== ER membrane protein complex subunit 4 (EMC4), Bos taurus ==

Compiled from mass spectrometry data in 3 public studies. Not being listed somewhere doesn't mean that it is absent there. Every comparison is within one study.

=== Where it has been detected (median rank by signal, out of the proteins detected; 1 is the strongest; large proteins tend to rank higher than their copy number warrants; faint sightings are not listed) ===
• cumulus cells: no. 1200 of 2100 (1 study)
• kidney: no. 2500 of 5200 (1 study)
• granulosa cells: no. 2300 of 4100 (1 study)